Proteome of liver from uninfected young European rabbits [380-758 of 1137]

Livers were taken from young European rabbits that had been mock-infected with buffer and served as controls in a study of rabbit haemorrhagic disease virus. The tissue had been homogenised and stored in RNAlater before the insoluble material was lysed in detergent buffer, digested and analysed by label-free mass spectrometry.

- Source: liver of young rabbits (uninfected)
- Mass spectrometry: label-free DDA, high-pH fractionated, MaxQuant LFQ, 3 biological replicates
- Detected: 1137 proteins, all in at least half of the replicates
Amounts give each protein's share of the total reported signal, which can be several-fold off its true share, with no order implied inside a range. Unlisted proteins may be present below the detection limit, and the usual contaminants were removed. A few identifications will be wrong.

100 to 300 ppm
Id	Description
A0A5F9C0M1	Phytanoyl-CoA dioxygenase, peroxisomal
A0A5F9C0P4	Carboxylic ester hydrolase
A0A5F9C8S6	Sulfurtransferase
A0A5F9CMN8	Metadherin
A0A5F9CPU2	N-acyl-L-amino-acid amidohydrolase
A0A5F9D1L3	MOSC domain-containing protein
A0A5F9D464	SEC14 like lipid binding 2
A0A5F9DNW8	Small nuclear ribonucleoprotein-associated protein
A0A5F9DTX6	DSBA domain-containing protein
AASS	Lysine ketoglutarate reductase
ABCF1	ATP binding cassette subfamily F member 1
ACAD11	Acyl-CoA dehydrogenase family member 11
ACTA1/ACTA2	Actin, alpha skeletal muscle
ACTR2	Actin-related protein 2
ADCY10	Mitochondrial pyruvate carrier
ADK	Adenosine kinase
AIFM1	Apoptosis inducing factor mitochondria associated 1
AMT	Aminomethyltransferase
ANXA11	Annexin A11
APEH	Acylamino-acid-releasing enzyme
APEX1	DNA-(apurinic or apyrimidinic site) endonuclease
BCAP31	B-cell receptor-associated protein
BCO2	Beta-carotene oxygenase 2
BGN	Biglycan
CCT2	CCT-beta
COASY	Coenzyme A synthase
COL14A1	Collagen type XIV alpha 1 chain
CS	Citrate synthase
DDOST	Dolichyl-diphosphooligosaccharide--protein glycosyltransferase 48 kDa subunit
DDX21	RNA helicase
DHX15	RNA helicase
DPYS	Dihydropyrimidinase
EEF1G	Elongation factor 1-gamma
EXT2	Exostosin glycosyltransferase 2
FARSB	Phenylalanyl-tRNA synthetase beta subunit
FBL	Fibrillarin
FKBP4	Peptidyl-prolyl cis-trans isomerase FKBP4
FTH1	Ferritin heavy chain
G1T3W8	Elongin-A
G1TJ79	Aminotran_1_2 domain-containing protein
G1TNV7	Aminotran_1_2 domain-containing protein
G1TS28	unspecific monooxygenase
G1U2Z9	40S ribosomal protein S2
G1U7G6	Succinate dehydrogenase [ubiquinone] flavoprotein subunit, mitochondrial
GCLC	Gamma-ECS
GLB1	Beta-galactosidase
GLUL	Glutamine synthetase
GSN	Actin-depolymerizing factor
HDLBP	High density lipoprotein binding protein
HNRNPR	Heterogeneous nuclear ribonucleoprotein R
HNRNPUL2	Heterogeneous nuclear ribonucleoprotein U-like protein 2
HSD17B14	L-fucose dehydrogenase
HSPA4	Heat shock protein family A (Hsp70) member 4
HSPA9	75 kDa glucose-regulated protein
KHK	Ketohexokinase
LTA4H	Leukotriene A(4) hydrolase
METTL7A	Methyltransferase like 7A
MVK	Mevalonate kinase
MYBBP1A	MYB binding protein 1a
NADK2	NAD kinase 2, mitochondrial
NAT2/NAT1	Arylamine N-acetyltransferase 2
NIPSNAP1	Nipsnap homolog 1
NIT1	Nitrilase 1
NMT1	Glycylpeptide N-tetradecanoyltransferase
NNT	Proton-translocating NAD(P)(+) transhydrogenase
NOP56	NOP56 ribonucleoprotein
NUDT12	Nucleoside diphosphate-linked moiety X motif 12
NUDT19	Nucleoside diphosphate-linked moiety X motif 19
P4HB	Protein disulfide-isomerase
PAFAH1B1	Platelet-activating factor acetylhydrolase IB subunit alpha
PAPSS2	3-phosphoadenosine-5-phosphosulfate synthase
PCCA	Propionyl-CoA carboxylase subunit alpha
PDIA5	Protein disulfide isomerase family A member 5
PDIA6	Protein disulfide isomerase family A member 6
PKLR	Pyruvate kinase
PLA2G15	Phospholipase A2 group XV
PPIB	Peptidyl-prolyl cis-trans isomerase
PYGB	Alpha-1,4 glucan phosphorylase
RDX	Radixin
RPL18A	Large ribosomal subunit protein eL20
RPL30	Large ribosomal subunit protein eL30
RPL37A	Large ribosomal subunit protein eL43
RPN1	Dolichyl-diphosphooligosaccharide--protein glycosyltransferase subunit 1
RPN2	Dolichyl-diphosphooligosaccharide--protein glycosyltransferase subunit 2
RPS10	Small ribosomal subunit protein eS10
RPS17	Small ribosomal subunit protein eS17
RPS27A	Ubiquitin-ribosomal protein eS31 fusion protein
RPS7	Small ribosomal subunit protein eS7
RPSA	Small ribosomal subunit protein uS2
SCLY	Aminotran_5 domain-containing protein
SCRN2	Secernin 2
SDSL	L-serine ammonia-lyase
SLC25A13	Solute carrier family 25 member 13
SLC25A4	ADP/ATP translocase 1
SLC27A5	Solute carrier family 27 member 5
TARS1	Threonyl-tRNA synthetase
TCP1	CCT-alpha
TOP1	DNA topoisomerase I
TUFM	Elongation factor Tu
U3KNV6	Proline dehydrogenase
UOX	Uricase

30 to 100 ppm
Gene or accession	Protein
A0A5F9C503	Heat shock protein 90 alpha family class A member 1
A0A5F9CAW7	Dihydrolipoyllysine-residue succinyltransferase component of 2-oxoglutarate dehydrogenase complex, mitochondrial
A0A5F9CG95	Complement factor H
A0A5F9CJJ5	HATPase_c domain-containing protein
A0A5F9CTB0	Actin-depolymerizing factor
A0A5F9CU63	Glycerol kinase
A0A5F9CUT3	ATP synthase F(0) complex subunit B1, mitochondrial
A0A5F9D2D2	ACB domain-containing protein
A0A5F9D4V6	TNF receptor associated protein 1
A0A5F9D7Z7	Carbonic anhydrase
A0A5F9D938	Helix-destabilizing protein
A0A5F9D9G1	DSBA domain-containing protein
A0A5F9DAA7	Thioredoxin domain-containing protein
A0A5F9DB66	H15 domain-containing protein
A0A5F9DE91	Protein-synthesizing GTPase
A0A5F9DJ89	2-iminobutanoate/2-iminopropanoate deaminase
A0A5F9DP87	UDP-glucuronosyltransferase
A0A5F9DPQ6	NAC-A/B domain-containing protein
A0A5F9DTZ5	Ras GTPase-activating protein-binding protein 1
ACLY	ATP-citrate synthase
ACOT4	Acyl-CoA thioesterase 4
ACOT8	Acyl-CoA thioesterase 8
ACSM3	Acyl-CoA synthetase medium chain family member 3
ACSS3	Propionate--CoA ligase
ADAMTS14	ADAM metallopeptidase with thrombospondin type 1 motif 14
ADAR	Adenosine deaminase RNA specific
ADHFE1	Alcohol dehydrogenase iron-containing protein 1
AK2	Adenylate kinase 2, mitochondrial
AK3	Nucleoside-diphosphate kinase
ALDOA	Fructose-bisphosphate aldolase A
ALOX15	Polyunsaturated fatty acid lipoxygenase ALOX15
ANXA1	Annexin A1
ANXA4	Annexin
ANXA7	Annexin
APOA1BP	NAD(P)H-hydrate epimerase
APOB	Apolipoprotein B
ARPC4	Actin-related protein 2/3 complex subunit 4
ASPN	Asporin
ATIC	5-aminoimidazole-4-carboxamide ribonucleotide formyltransferase
ATP1B3	Sodium/potassium-transporting ATPase subunit beta-3
ATP5F1C	ATP synthase subunit gamma
ATP5MG	ATP synthase subunit
AUH	AU RNA binding methylglutaconyl-CoA hydratase
BCKDHB	Branched chain keto acid dehydrogenase E1 subunit beta
BDH2	3-hydroxybutyrate dehydrogenase 2
BPNT1	3(2), 5-bisphosphate nucleotidase 1
C5	Complement C5
CAND1	Cullin associated and neddylation dissociated 1
CARD6	Caspase recruitment domain family member 6
CBR4	Carbonyl reductase 4
CCDC30	Coiled-coil domain containing 30
CCT5	Chaperonin containing TCP1 subunit 5
CCT6	T-complex protein 1 subunit zeta
CENPV	Centromere protein V
CEP112	Apolipoprotein H
CFB	C3/C5 convertase
CHDH	Choline dehydrogenase
CLPX	Caseinolytic mitochondrial matrix peptidase chaperone subunit
CLUH	Clustered mitochondria protein homolog
CMAS	CMP-N-acetylneuraminic acid synthase
CMPK2	dTMP kinase
CNDP2	Carnosine dipeptidase 2
COMT	Catechol-O-methyltransferase
COX4I1	Cytochrome c oxidase subunit 4 isoform 1, mitochondrial
CSAD	Cysteine sulfinic acid decarboxylase
CSNK1A1	Casein kinase I isoform alpha
CYP27A1	Sterol 26-hydroxylase, mitochondrial
CYP2B4	Cytochrome P450 2B4
CYP3A6	Cytochrome P450 3A6
CYP7B1	Cytochrome P450 family 7 subfamily B member 1
CYP8B1	7-alpha-hydroxycholest-4-en-3-one 12-alpha-hydroxylase
DARS1	Aspartate--tRNA ligase, cytoplasmic
DDB1	DNA damage-binding protein 1
DDC	Dopa decarboxylase
DDO	D-aspartate oxidase
DDX1	ATP-dependent RNA helicase DDX1
DDX39B	RNA helicase
DDX3X	RNA helicase
DHRS11	Dehydrogenase/reductase 11
DHX9	RNA helicase
DNPEP	Aspartyl aminopeptidase
DPP3	Dipeptidyl peptidase 3
DPYD	Dihydropyrimidine dehydrogenase
DPYSL3	Dihydropyrimidinase like 3
DSP	Desmoplakin
EBNA1BP2	EBNA1 binding protein 2
ECHDC2	Enoyl-CoA hydratase domain containing 2
ECHDC3	Enoyl-CoA hydratase domain containing 3
ECM1	Extracellular matrix protein 1
EIF2S2	Eukaryotic translation initiation factor 2 subunit 2
EIF4A1	Eukaryotic initiation factor 4A-I
EIF5B	Eukaryotic translation initiation factor 5B
ETFDH	Electron transfer flavoprotein-ubiquinone oxidoreductase
FABP7	Fatty acid binding protein 7
FERMT2	Fermitin family member 2
FETUB	Fetuin B
FGA	Fibrinogen alpha chain
FGG	Fibrinogen gamma chain
FN1	Fibronectin
G1SHC5	Regulator of chromosome condensation
G1SLL6	Sulfatase domain-containing protein
G1SLQ4	Actin related protein 3
G1SMY3	Acyltransferase
G1SNB4	Glycoside hydrolase family 65 central catalytic domain-containing protein
G1SQK1	SERPIN domain-containing protein
G1ST34	RRM domain-containing protein
G1SU89	FGGY_N domain-containing protein
G1SXG8	Peptidylprolyl isomerase
G1SZ16	Thioredoxin-disulfide reductase
G1T7V5	Dihydrolipoyl dehydrogenase
G1TFL3	GTP-binding nuclear protein Ran
G1TR31	Alpha-2-macroglobulin
G1TSX5	10 kDa heat shock protein, mitochondrial
G1TU02	unspecific monooxygenase
G1TX94	Matrin-3
G1U346	L-gulono-gamma-lactone oxidase
G1U5N5	Lactamase_B domain-containing protein
G1U654	Nicotinate phosphoribosyltransferase
G1U7S9	High mobility group nucleosome binding domain 1
G1U9R0	GST class-pi
G6PD	Glucose-6-phosphate 1-dehydrogenase
GALK1	Galactokinase 1
GANC	Gal_mutarotas_2 domain-containing protein
GC	Vitamin D-binding protein
GLDC	Glycine cleavage system P protein
GLO1	Lactoylglutathione lyase
GMPPB	GDP-mannose pyrophosphorylase B
GNPDA1	Glucosamine-6-phosphate isomerase
GPX1	Glutathione peroxidase 1
GYS2	Glycogen [starch] synthase
H3-3A	Histone H3.3
HARS1	Histidine--tRNA ligase, cytoplasmic
HIBCH	3-hydroxyisobutyryl-CoA hydrolase, mitochondrial
HMGB1	High-mobility group box 1 (Predicted)
HMGCS1	3-hydroxy-3-methylglutaryl coenzyme A synthase
HNRNPC	Heterogeneous nuclear ribonucleoprotein C
HNRNPD	Heterogeneous nuclear ribonucleoprotein D
HOOK1	Hook microtubule tethering protein 1
HP	Haptoglobin
HSD17B2	Hydroxysteroid 17-beta dehydrogenase 2
IDO2	Indoleamine 2,3-dioxygenase 2
IQGAP2	IQ motif containing GTPase activating protein 2
ISOC1	Isochorismatase domain containing 1
JUP	Junction plakoglobin
KARS1	Lysine--tRNA ligase
LOC100354839	CAF17 C-terminal domain-containing protein
METTL7B	Methyltransferase like 7B
MRC1	Mannose receptor C-type 1
MRI1	Methylthioribose-1-phosphate isomerase
MSRA	Peptide-methionine (S)-S-oxide reductase
MTHFS	5-formyltetrahydrofolate cyclo-ligase
NAGLU	N-acetyl-alpha-glucosaminidase
NANS	N-acetylneuraminate synthase
NOP2	SAM_MT_RSMB_NOP domain-containing protein
NOP58	NOP58 ribonucleoprotein
NPEPL1	Aminopeptidase like 1
NPEPPS	Aminopeptidase
NSF	Vesicle-fusing ATPase
NXN	Glyoxalase domain-containing protein 4
OAT	Ornithine--oxo-acid aminotransferase
OGDH	Oxoglutarate dehydrogenase
OLA1	Obg-like ATPase 1
P01840	Ig kappa-b4 chain C region
PA2G4	Peptidase_M24 domain-containing protein
PAFAH1B3	Platelet activating factor acetylhydrolase 1b catalytic subunit 3
PAFAH2	Platelet-activating factor acetylhydrolase
PCBP1	Poly(rC)-binding protein 1
PCK1	Phosphoenolpyruvate carboxykinase (GTP)
PDHA1	Pyruvate dehydrogenase E1 component subunit alpha
PDHB	Pyruvate dehydrogenase E1 component subunit beta
PEBP1	Phosphatidylethanolamine-binding protein 1
PEPD	Peptidase D
PFKM	ATP-dependent 6-phosphofructokinase, muscle type
PFKP	ATP-dependent 6-phosphofructokinase, platelet type
PGM2	Phosphoglucomutase 2
PGM5	Phosphoglucomutase 5
PICALM	Phosphatidylinositol binding clathrin assembly protein
PITPNB	Phosphatidylinositol transfer protein beta
PKM	Pyruvate kinase PKM
PLBD1	Phospholipase B-like
PLS3	Plastin 3
PNPT1	Polynucleotide phosphorylase 1
POLDIP2	DNA polymerase delta interacting protein 2
POR	NADPH--cytochrome P450 reductase
PPP1CB	Serine/threonine-protein phosphatase PP1-beta catalytic subunit
PRCP	Prolylcarboxypeptidase
PREP	Post-proline cleaving enzyme
PSMA1	Proteasome subunit alpha type
PSMA2	Proteasome subunit alpha type
PSMA3	Proteasome subunit alpha type-3
PSMB1	Proteasome subunit beta
PSMB3	Proteasome subunit beta
PSMD1	26S proteasome non-ATPase regulatory subunit 1
PSMD11	Proteasome 26S subunit, non-ATPase 11
PSMD14	26S proteasome regulatory subunit RPN11
PSMD2	26S proteasome non-ATPase regulatory subunit 2
PSMD3	Proteasome 26S subunit, non-ATPase 3
PSMD6	26S proteasome non-ATPase regulatory subunit 6
PTER	Parathion hydrolase-related protein
PTPA	Serine/threonine-protein phosphatase 2A activator
RAB14	Ras-related protein Rab-14
RAB1A	RAB1A, member RAS oncogene family
RAB6B	RAB6B, member RAS oncogene family
RAC1	Rac family small GTPase 1
RAVER2	Ribonucleoprotein, PTB binding 2
RBM39	RNA binding motif protein 39
RETSAT	Retinol saturase
RNPEP	Arginyl aminopeptidase
RPL12	Large ribosomal subunit protein uL11
RPS14	Small ribosomal subunit protein uS11
RPS20	Small ribosomal subunit protein uS10
RPS5	Small ribosomal subunit protein uS7
RSL1D1	Ribosomal L1 domain containing 1
RTCB	RNA-splicing ligase RtcB homolog
SAR1A	Secretion associated Ras related GTPase 1A
SEPHS1	Selenide, water dikinase
SEPTIN11	Septin 11
SEPTIN2	Septin-2
SERPINA1	SERPIN domain-containing protein
SERPINB10	Serpin family B member 10
SERPINC1	Antithrombin-III
SF3A1	Splicing factor 3a subunit 1
SF3B2	Splicing factor 3b subunit 2
SFXN1	Sidoreflexin
SHBG	Sex hormone-binding globulin
SIAE	Sialic acid acetylesterase
SIRT5	NAD-dependent protein deacylase sirtuin-5, mitochondrial
SNRPC	U1 small nuclear ribonucleoprotein C
SNRPD1	Small nuclear ribonucleoprotein Sm D1
SNX2	Sorting nexin-2
SRP72	Signal recognition particle subunit SRP72
SRPRB	Signal recognition particle receptor subunit beta
SRSF3	Serine and arginine rich splicing factor 3
SSR4	Signal sequence receptor subunit delta
SUGCT	Succinyl-CoA:glutarate-CoA transferase
TGFBI	Transforming growth factor-beta-induced protein ig-h3
THNSL1	Threonine synthase like 1
THNSL2	Threonine synthase-like 2
TPI1	Triosephosphate isomerase
TXNRD1	Thioredoxin-disulfide reductase
U3KLZ3	Heterogeneous nuclear ribonucleoprotein A3
UGGT1	UDP-glucose glycoprotein glucosyltransferase 1
UGT2C1	UDP-glucuronosyltransferase 2C1
UROD	Uroporphyrinogen decarboxylase
VARS1	Valyl-tRNA synthetase
VCL	Metavinculin
VPS26A	VPS26, retromer complex component A
VTN	Vitronectin
WARS1	Tryptophan--tRNA ligase, cytoplasmic
WDR1	WD repeat domain 1
XDH	Xanthine dehydrogenase
XPNPEP1	X-prolyl aminopeptidase 1
YBX3	Y-box binding protein 3
YWHAE	Tyrosine 3-monooxygenase/tryptophan 5-monooxygenase activation protein epsilon
ZNF207	Zinc finger protein 207

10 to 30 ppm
Gene	Name
A0A5F9CB17	Glutathione peroxidase
A0A5F9CL34	nucleoside diphosphate phosphatase
ASGR2	Asialoglycoprotein receptor 2
CCNT2	2-amino-3-carboxymuconate-6-semialdehyde decarboxylase
COPG1	Coatomer subunit gamma
DDX6	RNA helicase
DEK	DEK proto-oncogene
EIF3D	Eukaryotic translation initiation factor 3 subunit D
FAHD2A	Fumarylacetoacetate hydrolase domain containing 2A
GALE	3-hydroxy-3-methylglutarate-CoA lyase
KNG1	Kininogen 1
MRPL37	Mitochondrial ribosomal protein L37
NDUFA9	NADH:ubiquinone oxidoreductase subunit A9
NDUFS1	NADH-ubiquinone oxidoreductase 75 kDa subunit, mitochondrial
NQO2	N-ribosyldihydronicotinamide:quinone reductase 2
PPP2CA/PPP2CB	Serine/threonine-protein phosphatase 2A catalytic subunit alpha isoform
PSMB5	Proteasome subunit beta
RPS19	Small ribosomal subunit protein eS19
SDHB	Iron-sulfur subunit of complex II
SF3B3	Splicing factor 3b subunit 3
SLC25A1	Solute carrier family 25 member 1
TCERG1	Transcription elongation regulator 1
TYMP	Thymidine phosphorylase